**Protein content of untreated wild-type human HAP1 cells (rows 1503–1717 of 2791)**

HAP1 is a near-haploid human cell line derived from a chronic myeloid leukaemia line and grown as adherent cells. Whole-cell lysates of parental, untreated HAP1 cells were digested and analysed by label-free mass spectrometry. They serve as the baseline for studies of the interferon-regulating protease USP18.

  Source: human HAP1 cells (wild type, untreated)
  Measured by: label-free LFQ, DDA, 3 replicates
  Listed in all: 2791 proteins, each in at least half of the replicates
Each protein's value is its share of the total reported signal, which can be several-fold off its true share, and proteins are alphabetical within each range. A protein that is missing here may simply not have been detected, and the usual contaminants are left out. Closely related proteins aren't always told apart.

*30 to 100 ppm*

| gene | name |
| --- | --- |
| AAAS | Aladin |
| AARSD1 | Alanyl-tRNA editing protein Aarsd1 |
| ACAA1 | 3-ketoacyl-CoA thiolase, peroxisomal |
| ACADM | Medium-chain specific acyl-CoA dehydrogenase, mitochondrial |
| ACP1 | Low molecular weight phosphotyrosine protein phosphatase |
| ADNP | Activity-dependent neuroprotector homeobox protein |
| ADPGK | ADP-dependent glucokinase |
| AFG3L2 | Mitochondrial inner membrane m-AAA protease component AFG3L2 |
| AIP | AH receptor-interacting protein |
| AK6 | Adenylate kinase isoenzyme 6 |
| ALDH16A1 | Aldehyde dehydrogenase family 16 member A1 |
| ALDH6A1 | Methylmalonate-semialdehyde/malonate-semialdehyde dehydrogenase [acylating], mitochondrial |
| ANKFY1 | Rabankyrin-5 |
| APMAP | Adipocyte plasma membrane-associated protein |
| APPL1 | DCC-interacting protein 13-alpha |
| ARF5 | ADP-ribosylation factor 5 |
| ARHGAP17 | Rho GTPase-activating protein 17 |
| ARMC6 | Armadillo repeat-containing protein 6 |
| ARPC5L | Actin-related protein 2/3 complex subunit 5-like protein |
| AS3MT | Arsenite methyltransferase |
| ATP5MJ | ATP synthase F(0) complex subunit j, mitochondrial |
| ATP5MK | ATP synthase F(0) complex subunit k, mitochondrial |
| ATP6V1G1 | V-type proton ATPase subunit G 1 |
| BAZ1A | Bromodomain adjacent to zinc finger domain protein 1A |
| BCAS2 | Pre-mRNA-splicing factor SPF27 |
| BID | BH3-interacting domain death agonist |
| BMS1 | Ribosome biogenesis protein BMS1 homolog |
| BPNT1 | 3'(2'),5'-bisphosphate nucleotidase 1 |
| C11orf54 | Ester hydrolase C11orf54 |
| CALD1 | Caldesmon |
| CASK | Peripheral plasma membrane protein CASK |
| CAST | Calpastatin |
| CCNH | Cyclin-H |
| CD9 | CD9 antigen |
| CDC123 | Translation initiation factor eIF2 assembly protein |
| CDC20 | Cell division cycle protein 20 homolog |
| CDK11B/CDK11A | Cyclin-dependent kinase 11B |
| CDK2 | Cyclin-dependent kinase 2 |
| CEBPZ | CCAAT/enhancer-binding protein zeta |
| CFAP298 | Cilia- and flagella-associated protein 298 |
| CHAF1B | Chromatin assembly factor 1 subunit B |
| CHTOP | Chromatin target of PRMT1 protein |
| CKMT1A | Creatine kinase U-type, mitochondrial |
| CLASP1 | CLIP-associating protein 1 |
| COMMD8 | COMM domain-containing protein 8 |
| COPG2 | Coatomer subunit gamma-2 |
| COPS5 | COP9 signalosome complex subunit 5 |
| CPNE1 | Copine-1 |
| CPSF1 | Cleavage and polyadenylation specificity factor subunit 1 |
| CPVL | Probable serine carboxypeptidase CPVL |
| CRYZ | Quinone oxidoreductase |
| CSTF1 | Cleavage stimulation factor subunit 1 |
| CTSB | Cathepsin B |
| CYB5B | Cytochrome b5 type B |
| CYFIP1 | Cytoplasmic FMR1-interacting protein 1 |
| DCK | Deoxycytidine kinase |
| DCLK1 | Serine/threonine-protein kinase DCLK1 |
| DDX20 | Probable ATP-dependent RNA helicase DDX20 |
| DENR | Density-regulated protein |
| DIABLO | Diablo IAP-binding mitochondrial protein |
| DNPH1 | 5-hydroxymethyl-dUMP N-hydrolase |
| EEA1 | Early endosome antigen 1 |
| EFNB1 | Ephrin-B1 |
| EIF1 | Eukaryotic translation initiation factor 1 |
| EIF2B5 | Translation initiation factor eIF2B subunit epsilon |
| FKBP10 | Peptidyl-prolyl cis-trans isomerase FKBP10 |
| FKBP8 | Peptidyl-prolyl cis-trans isomerase FKBP8 |
| FLII | Protein flightless-1 homolog |
| FLOT1 | Flotillin-1 |
| FN3K | Fructosamine-3-kinase |
| FTSJ3 | pre-rRNA 2'-O-ribose RNA methyltransferase FTSJ3 |
| GATAD2B | Transcriptional repressor p66-beta |
| GCSH | Glycine cleavage system H protein, mitochondrial |
| GEMIN4 | Gem-associated protein 4 |
| GLYR1 | Cytokine-like nuclear factor N-PAC |
| GNAI3 | Guanine nucleotide-binding protein G(i) subunit alpha-3 |
| GNB4 | Guanine nucleotide-binding protein subunit beta-4 |
| GNPNAT1 | Glucosamine 6-phosphate N-acetyltransferase |
| GPC3 | Glypican-3 |
| GPKOW | G-patch domain and KOW motifs-containing protein |
| GRB2 | Growth factor receptor-bound protein 2 |
| GSPT1 | Eukaryotic peptide chain release factor GTP-binding subunit ERF3A |
| GTF2F1 | General transcription factor IIF subunit 1 |
| GYS1 | Glycogen [starch] synthase, muscle |
| HCCS | Holocytochrome c-type synthase |
| HDAC6 | Protein deacetylase HDAC6 |
| HDGFL2 | Hepatoma-derived growth factor-related protein 2 |
| HDHD5 | Haloacid dehalogenase-like hydrolase domain-containing 5 |
| HIBCH | 3-hydroxyisobutyryl-CoA hydrolase, mitochondrial |
| HSBP1 | Heat shock factor-binding protein 1 |
| IGF2R | Cation-independent mannose-6-phosphate receptor |
| INTS3 | Integrator complex subunit 3 |
| IQGAP2 | Ras GTPase-activating-like protein IQGAP2 |
| ISOC1 | Isochorismatase domain-containing protein 1 |
| JUP | Junction plakoglobin |
| KDM3B | Lysine-specific demethylase 3B |
| KIF20A | Kinesin-like protein KIF20A |
| KLC1 | Kinesin light chain 1 |
| KTN1 | Kinectin |
| LAMP2 | Lysosome-associated membrane glycoprotein 2 |
| LPCAT1 | Lysophosphatidylcholine acyltransferase 1 |
| LSM12 | Protein LSM12 |
| LYPLA2 | Acyl-protein thioesterase 2 |
| MAN2B1 | Lysosomal alpha-mannosidase |
| MAP1LC3B/MAP1LC3B2 | Microtubule-associated protein 1 light chain 3 beta |
| MEMO1 | Protein MEMO1 |
| MFF | Mitochondrial fission factor |
| MIX23 | Protein MIX23 |
| MRPL46 | Large ribosomal subunit protein mL46 |
| NAA25 | N-alpha-acetyltransferase 25, NatB auxiliary subunit |
| NCOA5 | Nuclear receptor coactivator 5 |
| NDRG3 | Protein NDRG3 |
| NDUFA10 | NADH dehydrogenase [ubiquinone] 1 alpha subcomplex subunit 10, mitochondrial |
| NDUFA4 | Cytochrome c oxidase subunit NDUFA4 |
| NDUFAF2 | NADH dehydrogenase [ubiquinone] 1 alpha subcomplex assembly factor 2 |
| NDUFB10 | NADH dehydrogenase [ubiquinone] 1 beta subcomplex subunit 10 |
| NDUFS2 | NADH dehydrogenase [ubiquinone] iron-sulfur protein 2, mitochondrial |
| NHLRC2 | NHL repeat-containing protein 2 |
| NIF3L1 | NIF3-like protein 1 |
| NIFK | MKI67 FHA domain-interacting nucleolar phosphoprotein |
| NIT2 | Omega-amidase NIT2 |
| NOB1 | RNA-binding protein NOB1 |
| NOP10 | H/ACA ribonucleoprotein complex subunit 3 |
| NSF | Vesicle-fusing ATPase |
| NT5DC2 | 5'-nucleotidase domain-containing protein 2 |
| NTMT1 | N-terminal Xaa-Pro-Lys N-methyltransferase 1 |
| NUDT11/NUDT10 | Diphosphoinositol polyphosphate phosphohydrolase 3-beta |
| NUP153 | Nuclear pore complex protein Nup153 |
| NUP62 | Nuclear pore glycoprotein p62 |
| NUP88 | Nuclear pore complex protein Nup88 |
| NXF1 | Nuclear RNA export factor 1 |
| OSBP | Oxysterol-binding protein 1 |
| PCLAF | PCNA-associated factor |
| PEF1 | Peflin |
| PEPD | Xaa-Pro dipeptidase |
| PFDN4 | Prefoldin subunit 4 |
| PITHD1 | PITH domain-containing protein 1 |
| PLCB3 | 1-phosphatidylinositol 4,5-bisphosphate phosphodiesterase beta-3 |
| PLOD3 | Multifunctional procollagen lysine hydroxylase and glycosyltransferase LH3 |
| POLDIP2 | Polymerase delta-interacting protein 2 |
| POLR1B | DNA-directed RNA polymerase I subunit RPA2 |
| POLR1C | DNA-directed RNA polymerases I and III subunit RPAC1 |
| POLR2C | DNA-directed RNA polymerase II subunit RPB3 |
| POLR2G | DNA-directed RNA polymerase II subunit RPB7 |
| PPA2 | Inorganic pyrophosphatase 2, mitochondrial |
| PPP6R3 | Serine/threonine-protein phosphatase 6 regulatory subunit 3 |
| PRCP | Lysosomal Pro-X carboxypeptidase |
| PRIM2 | DNA primase large subunit |
| PRP4K | Serine/threonine-protein kinase PRP4 homolog |
| PRPF3 | U4/U6 small nuclear ribonucleoprotein Prp3 |
| PTBP2 | Polypyrimidine tract-binding protein 2 |
| PTCD3 | Small ribosomal subunit protein mS39 |
| PYCR2 | Pyrroline-5-carboxylate reductase 2 |
| QARS1 | Glutamine--tRNA ligase |
| QRICH1 | Transcriptional regulator QRICH1 |
| RAB8A | Ras-related protein Rab-8A |
| RACGAP1 | Rac GTPase-activating protein 1 |
| RAD21 | Double-strand-break repair protein rad21 homolog |
| RANBP3 | Ran-binding protein 3 |
| RAP1B/RAP1BL | Ras-related protein Rap-1b |
| RAP1GDS1 | Rap1 GTPase-GDP dissociation stimulator 1 |
| RB1 | Retinoblastoma-associated protein |
| RBM22 | Pre-mRNA-splicing factor RBM22 |
| RDH11 | Retinol dehydrogenase 11 |
| RIDA | 2-iminobutanoate/2-iminopropanoate deaminase |
| RMDN3 | Regulator of microtubule dynamics protein 3 |
| RPIA | Ribose-5-phosphate isomerase |
| RPL7L1 | Ribosomal protein uL30-like |
| SCCPDH | Saccharopine dehydrogenase-like oxidoreductase |
| SDF2L1 | Stromal cell-derived factor 2-like protein 1 |
| SEC16A | Protein transport protein Sec16A |
| SEC22B | Vesicle-trafficking protein SEC22b |
| SEC23IP | SEC23-interacting protein |
| SEC61A1 | Protein transport protein Sec61 subunit alpha isoform 1 |
| SEPTIN6 | Septin-6 |
| SIN3A | Paired amphipathic helix protein Sin3a |
| SLC16A1 | Monocarboxylate transporter 1 |
| SLC25A1 | Tricarboxylate transport protein, mitochondrial |
| SLC25A13 | Electrogenic aspartate/glutamate antiporter SLC25A13, mitochondrial |
| SLFN11 | Schlafen family member 11 |
| SMARCAD1 | SWI/SNF-related matrix-associated actin-dependent regulator of chromatin subfamily A containing DEAD/H box 1 |
| SMARCB1 | SWI/SNF-related matrix-associated actin-dependent regulator of chromatin subfamily B member 1 |
| SMARCC2 | SWI/SNF complex subunit SMARCC2 |
| SPAG9 | C-Jun-amino-terminal kinase-interacting protein 4 |
| SPR | Sepiapterin reductase |
| SRPRA | Signal recognition particle receptor subunit alpha |
| STXBP1 | Syntaxin-binding protein 1 |
| SUCLA2 | Succinate--CoA ligase [ADP-forming] subunit beta, mitochondrial |
| TACO1 | Translational activator of cytochrome c oxidase 1 |
| TBCE | Tubulin-specific chaperone E |
| TCF25 | Ribosome quality control complex subunit TCF25 |
| TEX10 | Testis-expressed protein 10 |
| THOC6 | THO complex subunit 6 |
| THUMPD3 | tRNA (guanine(6)-N(2))-methyltransferase THUMP3 |
| TICAM2/TMED7 | TIR domain-containing adapter molecule 2 |
| TIGAR | Fructose-2,6-bisphosphatase TIGAR |
| TIMM44 | Mitochondrial import inner membrane translocase subunit TIM44 |
| TIMM50 | Mitochondrial import inner membrane translocase subunit TIM50 |
| TIMM8A | Mitochondrial import inner membrane translocase subunit Tim8 A |
| TM9SF3 | Transmembrane 9 superfamily member 3 |
| TMA16 | Translation machinery-associated protein 16 |
| TMED9 | Transmembrane emp24 domain-containing protein 9 |
| TP53BP1 | TP53-binding protein 1 |
| TSG101 | Tumor susceptibility gene 101 protein |
| TTC4 | Tetratricopeptide repeat protein 4 |
| TTN | Titin |
| TXLNG | Gamma-taxilin |
| UBAP2 | Ubiquitin-associated protein 2 |
| UBQLN1 | Ubiquilin-1 |
| UBXN1 | UBX domain-containing protein 1 |
| UFL1 | E3 UFM1-protein ligase 1 |
| UTP4 | U3 small nucleolar RNA-associated protein 4 homolog |
| ZNRD2 | Protein ZNRD2 |
| ZW10 | Centromere/kinetochore protein zw10 homolog |
| ZYX | Zyxin |